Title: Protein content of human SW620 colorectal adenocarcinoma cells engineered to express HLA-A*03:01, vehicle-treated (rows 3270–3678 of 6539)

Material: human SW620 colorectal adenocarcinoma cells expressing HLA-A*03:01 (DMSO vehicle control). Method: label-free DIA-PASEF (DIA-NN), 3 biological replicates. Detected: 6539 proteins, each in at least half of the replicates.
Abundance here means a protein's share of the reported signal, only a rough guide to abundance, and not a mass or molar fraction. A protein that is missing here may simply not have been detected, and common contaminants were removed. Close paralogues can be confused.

3270. CARMIL1 – F-actin-uncapping protein LRRC16A; 37 ppm
3271. RHOT1 – Mitochondrial Rho GTPase 1; 37 ppm
3272. SPTBN2 – Spectrin beta chain, non-erythrocytic 2; 37 ppm
3273. DNM1 – Dynamin-1; 37 ppm
3274. BCKDHA – 2-oxoisovalerate dehydrogenase subunit alpha, mitochondrial; 37 ppm
3275. VPS13A – Intermembrane lipid transfer protein VPS13A; 37 ppm
3276. RBM33 – RNA-binding protein 33; 37 ppm
3277. TP53BP1 – TP53-binding protein 1; 37 ppm
3278. HYPK – Huntingtin-interacting protein K; 37 ppm
3279. NELFB – Negative elongation factor B; 37 ppm
3280. BAG5 – BAG family molecular chaperone regulator 5; 37 ppm
3281. NAPRT – Nicotinate phosphoribosyltransferase; 37 ppm
3282. CDC40 – Pre-mRNA-processing factor 17; 37 ppm
3283. LARP7 – La-related protein 7; 37 ppm
3284. PPIL3 – Peptidyl-prolyl cis-trans isomerase-like 3; 37 ppm
3285. HARS2 – Histidine--tRNA ligase, mitochondrial; 37 ppm
3286. POP7 – Ribonuclease P protein subunit p20; 37 ppm
3287. ZMYM3 – Zinc finger MYM-type protein 3; 37 ppm
3288. PML – Protein PML; 37 ppm
3289. HGS – Hepatocyte growth factor-regulated tyrosine kinase substrate; 37 ppm
3290. MICU1 – Calcium uptake protein 1, mitochondrial; 37 ppm
3291. GPATCH4 – G patch domain-containing protein 4; 37 ppm
3292. CTU2 – Cytoplasmic tRNA 2-thiolation protein 2; 37 ppm
3293. SRA1 – Steroid receptor RNA activator 1; 37 ppm
3294. CST3 – Cystatin-C; 37 ppm
3295. ASH2L – Set1/Ash2 histone methyltransferase complex subunit ASH2; 37 ppm
3296. FUCA1 – Tissue alpha-L-fucosidase; 37 ppm
3297. GSTT1 – Glutathione S-transferase theta-1; 37 ppm
3298. PARG – Poly(ADP-ribose) glycohydrolase; 37 ppm
3299. METAP2 – Methionine aminopeptidase 2; 37 ppm
3300. RABGAP1 – Rab GTPase-activating protein 1; 37 ppm
3301. STEEP1 – STING ER exit protein; 37 ppm
3302. FANCI – Fanconi anemia group I protein; 37 ppm
3303. PPP2R5E – Serine/threonine-protein phosphatase 2A 56 kDa regulatory subunit epsilon isoform; 37 ppm
3304. PSME4 – Proteasome activator complex subunit 4; 37 ppm
3305. PXN – Paxillin; 37 ppm
3306. PTCD1 – Pentatricopeptide repeat-containing protein 1, mitochondrial; 37 ppm
3307. ARID2 – AT-rich interactive domain-containing protein 2; 37 ppm
3308. COA6 – Cytochrome c oxidase assembly factor 6 homolog; 37 ppm
3309. PFKFB2 – 6-phosphofructo-2-kinase/fructose-2,6-bisphosphatase 2; 37 ppm
3310. DUS2 – tRNA-dihydrouridine(20) synthase [NAD(P)+]-like; 37 ppm
3311. CLN5 – Bis(monoacylglycero)phosphate synthase CLN5; 37 ppm
3312. PDCD2L – Programmed cell death protein 2-like; 37 ppm
3313. KYAT1 – Kynurenine--oxoglutarate transaminase 1; 37 ppm
3314. WDR89 – WD repeat-containing protein 89; 37 ppm
3315. RAD1 – Cell cycle checkpoint protein RAD1; 37 ppm
3316. POLR3A – DNA-directed RNA polymerase III subunit RPC1; 37 ppm
3317. TAF9B – Transcription initiation factor TFIID subunit 9B; 37 ppm
3318. NFIC – Nuclear factor 1 C-type; 37 ppm
3319. SNX27 – Sorting nexin-27; 37 ppm
3320. TRMT5 – tRNA (guanine(37)-N(1))-methyltransferase; 37 ppm
3321. PUS3 – tRNA pseudouridine(38/39) synthase; 36 ppm
3322. ZKSCAN1 – Zinc finger protein with KRAB and SCAN domains 1; 36 ppm
3323. INPP5D – Phosphatidylinositol 3,4,5-trisphosphate 5-phosphatase 1; 36 ppm
3324. ZNF787 – Zinc finger protein 787; 36 ppm
3325. POLR1E – DNA-directed RNA polymerase I subunit RPA49; 36 ppm
3326. TGM2 – Protein-glutamine gamma-glutamyltransferase 2; 36 ppm
3327. TIMP1 – Metalloproteinase inhibitor 1; 36 ppm
3328. ECT2 – Protein ECT2; 36 ppm
3329. ERI3 – ERI1 exoribonuclease 3; 36 ppm
3330. DHX57 – Putative ATP-dependent RNA helicase DHX57; 36 ppm
3331. PCCB – Propionyl-CoA carboxylase beta chain, mitochondrial; 36 ppm
3332. TRIB3 – Tribbles homolog 3; 36 ppm
3333. ZCCHC3 – Zinc finger CCHC domain-containing protein 3; 36 ppm
3334. NDUFAF7 – Protein arginine methyltransferase NDUFAF7, mitochondrial; 36 ppm
3335. ACSL5 – Long-chain-fatty-acid--CoA ligase 5; 36 ppm
3336. SPTLC2 – Serine palmitoyltransferase 2; 36 ppm
3337. TCAF1 – TRPM8 channel-associated factor 1; 36 ppm
3338. PWP1 – Periodic tryptophan protein 1 homolog; 36 ppm
3339. SLC30A7 – Zinc transporter 7; 36 ppm
3340. UBR7 – Putative E3 ubiquitin-protein ligase UBR7; 36 ppm
3341. NCDN – Neurochondrin; 36 ppm
3342. TFB2M – Dimethyladenosine transferase 2, mitochondrial; 36 ppm
3343. SCAF11 – Protein SCAF11; 36 ppm
3344. PRTFDC1 – Phosphoribosyltransferase domain-containing protein 1; 36 ppm
3345. ORC4 – Origin recognition complex subunit 4; 36 ppm
3346. EXD2 – Exonuclease 3'-5' domain-containing protein 2; 36 ppm
3347. TIMELESS – Protein timeless homolog; 36 ppm
3348. MAPKAPK2 – MAP kinase-activated protein kinase 2; 36 ppm
3349. FMC1 – Protein FMC1 homolog; 36 ppm
3350. MRPS18B – Small ribosomal subunit protein mS40; 36 ppm
3351. INTS11 – Integrator complex subunit 11; 36 ppm
3352. ATG2B – Autophagy-related protein 2 homolog B; 36 ppm
3353. ALDH5A1 – Succinate-semialdehyde dehydrogenase, mitochondrial; 36 ppm
3354. QTRT2 – Queuine tRNA-ribosyltransferase accessory subunit 2; 36 ppm
3355. GCC2 – GRIP and coiled-coil domain-containing protein 2; 36 ppm
3356. QSER1 – Glutamine and serine-rich protein 1; 36 ppm
3357. TTC4 – Tetratricopeptide repeat protein 4; 36 ppm
3358. RASSF6 – Ras association domain-containing protein 6; 36 ppm
3359. UBP1 – Upstream-binding protein 1; 36 ppm
3360. HTT – Huntingtin; 36 ppm
3361. ANAPC7 – Anaphase-promoting complex subunit 7; 36 ppm
3362. URB2 – Unhealthy ribosome biogenesis protein 2 homolog; 36 ppm
3363. MRPL50 – Large ribosomal subunit protein mL50; 36 ppm
3364. ABCB10 – ATP-binding cassette sub-family B member 10, mitochondrial; 36 ppm
3365. WASHC2A – WASH complex subunit 2A; 36 ppm
3366. BCL10 – B-cell lymphoma/leukemia 10; 36 ppm
3367. FTL – Ferritin light chain; 36 ppm
3368. NAB2 – NGFI-A-binding protein 2; 36 ppm
3369. ORC2 – Origin recognition complex subunit 2; 36 ppm
3370. ITPK1 – Inositol-tetrakisphosphate 1-kinase; 36 ppm
3371. IFT27 – Intraflagellar transport protein 27 homolog; 36 ppm
3372. NEK9 – Serine/threonine-protein kinase Nek9; 36 ppm
3373. XPA – DNA repair protein complementing XP-A cells; 36 ppm
3374. REEP4 – Receptor expression-enhancing protein 4; 36 ppm
3375. SLC25A20 – Mitochondrial carnitine/acylcarnitine carrier protein; 36 ppm
3376. RANBP9 – Ran-binding protein 9; 36 ppm
3377. TAF7 – Transcription initiation factor TFIID subunit 7; 36 ppm
3378. QRSL1 – Glutamyl-tRNA(Gln) amidotransferase subunit A, mitochondrial; 36 ppm
3379. ZFP91 – E3 ubiquitin-protein ligase ZFP91; 35 ppm
3380. SVIL – Supervillin; 35 ppm
3381. TM7SF3 – Transmembrane 7 superfamily member 3; 35 ppm
3382. KIAA1143 – Uncharacterized protein KIAA1143; 35 ppm
3383. CASP6 – Caspase-6; 35 ppm
3384. MNAT1 – CDK-activating kinase assembly factor MAT1; 35 ppm
3385. YEATS2 – YEATS domain-containing protein 2; 35 ppm
3386. PRPF38A – Pre-mRNA-splicing factor 38A; 35 ppm
3387. SH3GLB2 – Endophilin-B2; 35 ppm
3388. FOXK2 – Forkhead box protein K2; 35 ppm
3389. IDH3G – Isocitrate dehydrogenase [NAD] subunit gamma, mitochondrial; 35 ppm
3390. YTHDC2 – 3'-5' RNA helicase YTHDC2; 35 ppm
3391. OARD1 – ADP-ribose glycohydrolase OARD1; 35 ppm
3392. PHF23 – PHD finger protein 23; 35 ppm
3393. AKAP1 – A-kinase anchor protein 1, mitochondrial; 35 ppm
3394. SH3BP1 – SH3 domain-binding protein 1; 35 ppm
3395. IKBKB – Inhibitor of nuclear factor kappa-B kinase subunit beta; 35 ppm
3396. TGFBRAP1 – Transforming growth factor-beta receptor-associated protein 1; 35 ppm
3397. KCNAB2 – Voltage-gated potassium channel subunit beta-2; 35 ppm
3398. ARHGAP4 – Rho GTPase-activating protein 4; 35 ppm
3399. MACC1 – Metastasis-associated in colon cancer protein 1; 35 ppm
3400. PLK1 – Serine/threonine-protein kinase PLK1; 35 ppm
3401. MT-ND4 – NADH-ubiquinone oxidoreductase chain 4; 35 ppm
3402. HMGA2 – High mobility group protein HMGI-C; 35 ppm
3403. SYNE3 – Nesprin-3; 35 ppm
3404. PPCS – Phosphopantothenate--cysteine ligase; 35 ppm
3405. MMTAG2 – Multiple myeloma tumor-associated protein 2; 35 ppm
3406. DPH2 – 2-(3-amino-3-carboxypropyl)histidine synthase subunit 2; 35 ppm
3407. GATB – Glutamyl-tRNA(Gln) amidotransferase subunit B, mitochondrial; 35 ppm
3408. MRPS21 – Small ribosomal subunit protein bS21m; 35 ppm
3409. CRABP1 – Cellular retinoic acid-binding protein 1; 35 ppm
3410. CEP43 – Centrosomal protein 43; 35 ppm
3411. GUSB – Beta-glucuronidase; 35 ppm
3412. INTS4 – Integrator complex subunit 4; 35 ppm
3413. SSBP3 – Single-stranded DNA-binding protein 3; 35 ppm
3414. GNPAT – Dihydroxyacetone phosphate acyltransferase; 35 ppm
3415. CCS – Copper chaperone for superoxide dismutase; 35 ppm
3416. TRMT1 – tRNA (guanine(26)-N(2))-dimethyltransferase; 35 ppm
3417. RABEP1 – Rab GTPase-binding effector protein 1; 35 ppm
3418. SERPINI1 – Neuroserpin; 35 ppm
3419. RAB11FIP1 – Rab11 family-interacting protein 1; 35 ppm
3420. QKI – KH domain-containing RNA-binding protein QKI; 35 ppm
3421. RRN3 – RNA polymerase I-specific transcription initiation factor RRN3; 35 ppm
3422. AATF – Protein AATF; 35 ppm
3423. MTFP1 – Mitochondrial fission process protein 1; 35 ppm
3424. THNSL1 – Threonine synthase-like 1; 35 ppm
3425. C1D – Nuclear nucleic acid-binding protein C1D; 35 ppm
3426. NUB1 – NEDD8 ultimate buster 1; 35 ppm
3427. PURB – Transcriptional regulator protein Pur-beta; 35 ppm
3428. VMA21 – Vacuolar ATPase assembly integral membrane protein VMA21; 35 ppm
3429. DPY19L1 – Protein C-mannosyl-transferase DPY19L1; 35 ppm
3430. RPTOR – Regulatory-associated protein of mTOR; 35 ppm
3431. MRPL30 – Large ribosomal subunit protein uL30m; 35 ppm
3432. POLR3D – DNA-directed RNA polymerase III subunit RPC4; 35 ppm
3433. MMS19 – MMS19 nucleotide excision repair protein homolog; 34 ppm
3434. LAMTOR2 – Ragulator complex protein LAMTOR2; 34 ppm
3435. YJU2 – Splicing factor YJU2; 34 ppm
3436. GPX2 – Glutathione peroxidase 2; 34 ppm
3437. AGFG1 – Arf-GAP domain and FG repeat-containing protein 1; 34 ppm
3438. SCO2 – Protein SCO2 homolog, mitochondrial; 34 ppm
3439. YIPF4 – Protein YIPF4; 34 ppm
3440. RMC1 – Regulator of MON1-CCZ1 complex; 34 ppm
3441. PHF2 – Lysine-specific demethylase PHF2; 34 ppm
3442. NUBP2 – Cytosolic Fe-S cluster assembly factor NUBP2; 34 ppm
3443. ISOC2 – Isochorismatase domain-containing protein 2; 34 ppm
3444. PTPRE – Receptor-type tyrosine-protein phosphatase epsilon; 34 ppm
3445. CPD – Carboxypeptidase D; 34 ppm
3446. USP8 – Ubiquitin carboxyl-terminal hydrolase 8; 34 ppm
3447. WDR91 – WD repeat-containing protein 91; 34 ppm
3448. MED13 – Mediator of RNA polymerase II transcription subunit 13; 34 ppm
3449. PAXBP1 – PAX3- and PAX7-binding protein 1; 34 ppm
3450. SMPD4 – Sphingomyelin phosphodiesterase 4; 34 ppm
3451. VPS26B – Vacuolar protein sorting-associated protein 26B; 34 ppm
3452. URI1 – Unconventional prefoldin RPB5 interactor 1; 34 ppm
3453. WDR76 – WD repeat-containing protein 76; 34 ppm
3454. INPP1 – Inositol polyphosphate 1-phosphatase; 34 ppm
3455. NFYA – Nuclear transcription factor Y subunit alpha; 34 ppm
3456. IMPA2 – Inositol monophosphatase 2; 34 ppm
3457. SLC35F2 – Solute carrier family 35 member F2; 34 ppm
3458. CADM1 – Cell adhesion molecule 1; 34 ppm
3459. VPS33A – Vacuolar protein sorting-associated protein 33A; 34 ppm
3460. WDFY2 – WD repeat and FYVE domain-containing protein 2; 34 ppm
3461. KRI1 – Protein KRI1 homolog; 34 ppm
3462. SF3B5 – Splicing factor 3B subunit 5; 34 ppm
3463. RRAGC – Ras-related GTP-binding protein C; 34 ppm
3464. RNF126 – E3 ubiquitin-protein ligase RNF126; 34 ppm
3465. ALG3 – Dol-P-Man:Man(5)GlcNAc(2)-PP-Dol alpha-1,3-mannosyltransferase; 34 ppm
3466. TATDN1 – Deoxyribonuclease TATDN1; 34 ppm
3467. HECTD3 – E3 ubiquitin-protein ligase HECTD3; 34 ppm
3468. XPNPEP3 – Xaa-Pro aminopeptidase 3; 34 ppm
3469. SPIRE1 – Protein spire homolog 1; 34 ppm
3470. NT5DC3 – 5'-nucleotidase domain-containing protein 3; 34 ppm
3471. MPC2 – Mitochondrial pyruvate carrier 2; 34 ppm
3472. UBL4A – Ubiquitin-like protein 4A; 34 ppm
3473. EXOC6 – Exocyst complex component 6; 34 ppm
3474. NOA1 – Nitric oxide-associated protein 1; 34 ppm
3475. DNAJC21 – DnaJ homolog subfamily C member 21; 34 ppm
3476. CD59 – CD59 glycoprotein; 34 ppm
3477. GPC4 – Glypican-4; 34 ppm
3478. ZFPL1 – Zinc finger protein-like 1; 34 ppm
3479. RPP14 – Ribonuclease P protein subunit p14; 34 ppm
3480. SPIN1 – Spindlin-1; 34 ppm
3481. TARS2 – Threonine--tRNA ligase, mitochondrial; 34 ppm
3482. SMG6 – Telomerase-binding protein EST1A; 34 ppm
3483. UBE4B – Ubiquitin conjugation factor E4 B; 33 ppm
3484. GBA1 – Lysosomal acid glucosylceramidase; 33 ppm
3485. DMAP1 – DNA methyltransferase 1-associated protein 1; 33 ppm
3486. UBE2E3 – Ubiquitin-conjugating enzyme E2 E3; 33 ppm
3487. RPRD1A – Regulation of nuclear pre-mRNA domain-containing protein 1A; 33 ppm
3488. APPL1 – DCC-interacting protein 13-alpha; 33 ppm
3489. ZZEF1 – Zinc finger ZZ-type and EF-hand domain-containing protein 1; 33 ppm
3490. CCDC43 – Coiled-coil domain-containing protein 43; 33 ppm
3491. APOBEC3C – DNA dC->dU-editing enzyme APOBEC-3C; 33 ppm
3492. PPWD1 – Peptidylprolyl isomerase domain and WD repeat-containing protein 1; 33 ppm
3493. MAP7D2 – MAP7 domain-containing protein 2; 33 ppm
3494. CDIPT – CDP-diacylglycerol--inositol 3-phosphatidyltransferase; 33 ppm
3495. PEX16 – Peroxisomal membrane protein PEX16; 33 ppm
3496. PLBD2 – Putative phospholipase B-like 2; 33 ppm
3497. CREB1 – Cyclic AMP-responsive element-binding protein 1; 33 ppm
3498. NRBP1 – Nuclear receptor-binding protein; 33 ppm
3499. CNOT2 – CCR4-NOT transcription complex subunit 2; 33 ppm
3500. TRAPPC4 – Trafficking protein particle complex subunit 4; 33 ppm
3501. TAMM41 – Phosphatidate cytidylyltransferase, mitochondrial; 33 ppm
3502. S100A16 – Protein S100-A16; 33 ppm
3503. PTRHD1 – Putative peptidyl-tRNA hydrolase PTRHD1; 33 ppm
3504. NEDD4L – E3 ubiquitin-protein ligase NEDD4-like; 33 ppm
3505. DNAJC13 – DnaJ homolog subfamily C member 13; 33 ppm
3506. CHURC1 – Protein Churchill; 33 ppm
3507. GLMN – Glomulin; 33 ppm
3508. TRIM27 – Zinc finger protein RFP; 33 ppm
3509. JADE3 – Protein Jade-3; 33 ppm
3510. ERCC2 – General transcription and DNA repair factor IIH helicase subunit XPD; 33 ppm
3511. TPPP3 – Tubulin polymerization-promoting protein family member 3; 33 ppm
3512. RAB24 – Ras-related protein Rab-24; 33 ppm
3513. TELO2 – Telomere length regulation protein TEL2 homolog; 33 ppm
3514. DDHD2 – Triacylglycerol hydrolase DDHD2; 33 ppm
3515. EEFSEC – Selenocysteine-specific elongation factor; 33 ppm
3516. DNASE2 – Deoxyribonuclease-2-alpha; 33 ppm
3517. CRABP2 – Cellular retinoic acid-binding protein 2; 33 ppm
3518. BABAM1 – BRISC and BRCA1-A complex member 1; 33 ppm
3519. RSF1 – Remodeling and spacing factor 1; 33 ppm
3520. MAEA – E3 ubiquitin-protein transferase MAEA; 33 ppm
3521. WTAP – Pre-mRNA-splicing regulator WTAP; 33 ppm
3522. TMEM237 – Transmembrane protein 237; 33 ppm
3523. PEX5 – Peroxisomal targeting signal 1 receptor; 33 ppm
3524. NGDN – Neuroguidin; 33 ppm
3525. STX8 – Syntaxin-8; 33 ppm
3526. MTMR1 – Phosphatidylinositol-3-phosphate phosphatase MTMR1; 33 ppm
3527. ALG11 – GDP-Man:Man(3)GlcNAc(2)-PP-Dol alpha-1,2-mannosyltransferase; 33 ppm
3528. COG2 – Conserved oligomeric Golgi complex subunit 2; 33 ppm
3529. TCF12 – Transcription factor 12; 33 ppm
3530. USP15 – Ubiquitin carboxyl-terminal hydrolase 15; 33 ppm
3531. RDH13 – Retinol dehydrogenase 13; 33 ppm
3532. DPH1 – 2-(3-amino-3-carboxypropyl)histidine synthase subunit 1; 33 ppm
3533. MVD – Diphosphomevalonate decarboxylase; 33 ppm
3534. NBAS – NBAS subunit of NRZ tethering complex; 33 ppm
3535. TOM1 – Target of Myb1 membrane trafficking protein; 33 ppm
3536. B3GALT6 – Beta-1,3-galactosyltransferase 6; 33 ppm
3537. FCF1 – rRNA-processing protein FCF1 homolog; 33 ppm
3538. BCL9L – B-cell CLL/lymphoma 9-like protein; 33 ppm
3539. GK – Glycerol kinase; 33 ppm
3540. HOOK1 – Protein Hook homolog 1; 33 ppm
3541. POLR3F – DNA-directed RNA polymerase III subunit RPC6; 33 ppm
3542. PDE6D – Retinal rod rhodopsin-sensitive cGMP 3',5'-cyclic phosphodiesterase subunit delta; 33 ppm
3543. BIRC6 – Dual E2 ubiquitin-conjugating enzyme/E3 ubiquitin-protein ligase BIRC6; 33 ppm
3544. ATG13 – Autophagy-related protein 13; 33 ppm
3545. RHBDD1 – Rhomboid-related protein 4; 33 ppm
3546. LMAN2L – VIP36-like protein; 33 ppm
3547. NDUFS6 – NADH dehydrogenase [ubiquinone] iron-sulfur protein 6, mitochondrial; 33 ppm
3548. POP4 – Ribonuclease P protein subunit p29; 33 ppm
3549. RMND1 – Required for meiotic nuclear division protein 1 homolog; 33 ppm
3550. L3MBTL2 – Lethal(3)malignant brain tumor-like protein 2; 33 ppm
3551. SURF2 – Surfeit locus protein 2; 33 ppm
3552. FRYL – Protein furry homolog-like; 33 ppm
3553. ADO – 2-aminoethanethiol dioxygenase; 33 ppm
3554. MGAT2 – Alpha-1,6-mannosyl-glycoprotein 2-beta-N-acetylglucosaminyltransferase; 33 ppm
3555. LONP2 – Lon protease homolog 2, peroxisomal; 32 ppm
3556. FOXRED1 – FAD-dependent oxidoreductase domain-containing protein 1; 32 ppm
3557. ZNF598 – E3 ubiquitin-protein ligase ZNF598; 32 ppm
3558. TMEM192 – Transmembrane protein 192; 32 ppm
3559. VPS13C – Intermembrane lipid transfer protein VPS13C; 32 ppm
3560. SNRNP27 – U4/U6.U5 small nuclear ribonucleoprotein 27 kDa protein; 32 ppm
3561. SMYD3 – Histone-lysine N-methyltransferase SMYD3; 32 ppm
3562. SPG7 – Mitochondrial inner membrane m-AAA protease component paraplegin; 32 ppm
3563. MAU2 – MAU2 chromatid cohesion factor homolog; 32 ppm
3564. VAV2 – Guanine nucleotide exchange factor VAV2; 32 ppm
3565. DHX33 – ATP-dependent RNA helicase DHX33; 32 ppm
3566. EPS15L1 – Epidermal growth factor receptor substrate 15-like 1; 32 ppm
3567. NXT1 – NTF2-related export protein 1; 32 ppm
3568. DHPS – Deoxyhypusine synthase; 32 ppm
3569. CYFIP2 – Cytoplasmic FMR1-interacting protein 2; 32 ppm
3570. TMED1 – Transmembrane emp24 domain-containing protein 1; 32 ppm
3571. SPRYD4 – SPRY domain-containing protein 4; 32 ppm
3572. KBTBD4 – Kelch repeat and BTB domain-containing protein 4; 32 ppm
3573. CLRN3 – Clarin-3; 32 ppm
3574. VPS4B – Vacuolar protein sorting-associated protein 4B; 32 ppm
3575. GSDMD – Gasdermin-D; 32 ppm
3576. POGLUT2 – Protein O-glucosyltransferase 2; 32 ppm
3577. MCM10 – Protein MCM10 homolog; 32 ppm
3578. CUSTOS – Protein CUSTOS; 32 ppm
3579. AURKB – Aurora kinase B; 32 ppm
3580. EXOC1 – Exocyst complex component 1; 32 ppm
3581. RNF220 – E3 ubiquitin-protein ligase RNF220; 32 ppm
3582. PSMC3IP – Homologous-pairing protein 2 homolog; 32 ppm
3583. RAB8B – Ras-related protein Rab-8B; 32 ppm
3584. ANXA9 – Annexin A9; 32 ppm
3585. HTRA2 – Serine protease HTRA2, mitochondrial; 32 ppm
3586. NCK1 – SH2/SH3 adapter protein NCK1; 32 ppm
3587. TMT1A – Thiol S-methyltransferase TMT1A; 32 ppm
3588. INTS6 – Integrator complex subunit 6; 32 ppm
3589. CYTH2 – Cytohesin-2; 32 ppm
3590. TRAM1 – Translocating chain-associated membrane protein 1; 32 ppm
3591. MRPL33 – Large ribosomal subunit protein bL33m; 32 ppm
3592. THAP11 – THAP domain-containing protein 11; 32 ppm
3593. DHX8 – ATP-dependent RNA helicase DHX8; 32 ppm
3594. DAPK3 – Death-associated protein kinase 3; 32 ppm
3595. KIF3A – Kinesin-like protein KIF3A; 32 ppm
3596. XRCC1 – DNA repair protein XRCC1; 32 ppm
3597. ASCC1 – Activating signal cointegrator 1 complex subunit 1; 32 ppm
3598. LRCH1 – Leucine-rich repeat and calponin homology domain-containing protein 1; 32 ppm
3599. ANAPC2 – Anaphase-promoting complex subunit 2; 32 ppm
3600. POLR2M – DNA-directed RNA polymerase II subunit GRINL1A; 32 ppm
3601. TMEM160 – Transmembrane protein 160; 32 ppm
3602. EXOC7 – Exocyst complex component 7; 32 ppm
3603. BPTF – Nucleosome-remodeling factor subunit BPTF; 32 ppm
3604. KDM3B – Lysine-specific demethylase 3B; 32 ppm
3605. DCUN1D1 – DCN1-like protein 1; 32 ppm
3606. UBE2H – Ubiquitin-conjugating enzyme E2 H; 32 ppm
3607. LRRC57 – Leucine-rich repeat-containing protein 57; 32 ppm
3608. OGFOD3 – 2-oxoglutarate and iron-dependent oxygenase domain-containing protein 3; 32 ppm
3609. CDCA8 – Borealin; 32 ppm
3610. FNDC3A – Fibronectin type-III domain-containing protein 3A; 32 ppm
3611. LEMD3 – Inner nuclear membrane protein Man1; 32 ppm
3612. CNOT3 – CCR4-NOT transcription complex subunit 3; 32 ppm
3613. STX3 – Syntaxin-3; 32 ppm
3614. EXOC5 – Exocyst complex component 5; 32 ppm
3615. NRM – Nurim; 32 ppm
3616. XYLB – Xylulose kinase; 32 ppm
3617. PFDN4 – Prefoldin subunit 4; 32 ppm
3618. UBR5 – E3 ubiquitin-protein ligase UBR5; 32 ppm
3619. HOXB9 – Homeobox protein Hox-B9; 31 ppm
3620. RBMS1 – RNA-binding motif, single-stranded-interacting protein 1; 31 ppm
3621. VPS11 – Vacuolar protein sorting-associated protein 11 homolog; 31 ppm
3622. UACA – Uveal autoantigen with coiled-coil domains and ankyrin repeats; 31 ppm
3623. TOR1A – Torsin-1A; 31 ppm
3624. ASCC2 – Activating signal cointegrator 1 complex subunit 2; 31 ppm
3625. PARVB – Beta-parvin; 31 ppm
3626. PPP6R1 – Serine/threonine-protein phosphatase 6 regulatory subunit 1; 31 ppm
3627. GTF2H2/GTF2H2C – General transcription factor IIH subunit 2; 31 ppm
3628. C1orf52 – UPF0690 protein C1orf52; 31 ppm
3629. UPF2 – Regulator of nonsense transcripts 2; 31 ppm
3630. DIS3L2 – DIS3-like exonuclease 2; 31 ppm
3631. NOP53 – Ribosome biogenesis protein NOP53; 31 ppm
3632. NFXL1 – NF-X1-type zinc finger protein NFXL1; 31 ppm
3633. LMBRD2 – G-protein coupled receptor-associated protein LMBRD2; 31 ppm
3634. CBX4 – E3 SUMO-protein ligase CBX4; 31 ppm
3635. EYA3 – Protein phosphatase EYA3; 31 ppm
3636. FIS1 – Mitochondrial fission 1 protein; 31 ppm
3637. SCAMP1 – Secretory carrier-associated membrane protein 1; 31 ppm
3638. REXO4 – RNA exonuclease 4; 31 ppm
3639. ATXN2 – Ataxin-2; 31 ppm
3640. KDM6A – Lysine-specific demethylase 6A; 31 ppm
3641. BCL7C – B-cell CLL/lymphoma 7 protein family member C; 31 ppm
3642. GALNT6 – Polypeptide N-acetylgalactosaminyltransferase 6; 31 ppm
3643. MLLT1 – Protein ENL; 31 ppm
3644. RPAIN – RPA-interacting protein; 31 ppm
3645. RBM27 – RNA-binding protein 27; 31 ppm
3646. TRAF2 – TNF receptor-associated factor 2; 31 ppm
3647. TASOR – Protein TASOR; 31 ppm
3648. LPP – Lipoma-preferred partner; 31 ppm
3649. NECAP2 – Adaptin ear-binding coat-associated protein 2; 31 ppm
3650. COG4 – Conserved oligomeric Golgi complex subunit 4; 31 ppm
3651. INTS10 – Integrator complex subunit 10; 31 ppm
3652. ERC1 – ELKS/Rab6-interacting/CAST family member 1; 31 ppm
3653. DHX37 – Probable ATP-dependent RNA helicase DHX37; 31 ppm
3654. TRIM21 – E3 ubiquitin-protein ligase TRIM21; 31 ppm
3655. PALM2AKAP2 – PALM2-AKAP2 fusion protein; 31 ppm
3656. NSUN4 – 5-cytosine rRNA methyltransferase NSUN4; 31 ppm
3657. COX7A2L – Cytochrome c oxidase subunit 7A2-like, mitochondrial; 31 ppm
3658. INTS3 – Integrator complex subunit 3; 31 ppm
3659. LMBR1 – Limb region 1 protein homolog; 31 ppm
3660. XPO4 – Exportin-4; 31 ppm
3661. DCAF1 – DDB1- and CUL4-associated factor 1; 31 ppm
3662. TFIP11 – Tuftelin-interacting protein 11; 31 ppm
3663. GTF2E1 – General transcription factor IIE subunit 1; 31 ppm
3664. WWP2 – NEDD4-like E3 ubiquitin-protein ligase WWP2; 31 ppm
3665. SERPINB9 – Serpin B9; 31 ppm
3666. IBA57 – Iron-sulfur cluster assembly factor IBA57, mitochondrial; 31 ppm
3667. HGD – Homogentisate 1,2-dioxygenase; 31 ppm
3668. HELLS – Lymphoid-specific helicase; 31 ppm
3669. ERG28 – Ergosterol biosynthetic protein 28 homolog; 31 ppm
3670. POGZ – Pogo transposable element with ZNF domain; 31 ppm
3671. CLPTM1 – Putative lipid scramblase CLPTM1; 31 ppm
3672. RAB3GAP1 – Rab3 GTPase-activating protein catalytic subunit; 31 ppm
3673. TSR2 – Pre-rRNA-processing protein TSR2 homolog; 31 ppm
3674. GABPA – GA-binding protein alpha chain; 31 ppm
3675. PYCR3 – Pyrroline-5-carboxylate reductase 3; 31 ppm
3676. IKBIP – Inhibitor of nuclear factor kappa-B kinase-interacting protein; 31 ppm
3677. VPS51 – Vacuolar protein sorting-associated protein 51 homolog; 31 ppm
3678. RBMS2 – RNA-binding motif, single-stranded-interacting protein 2; 31 ppm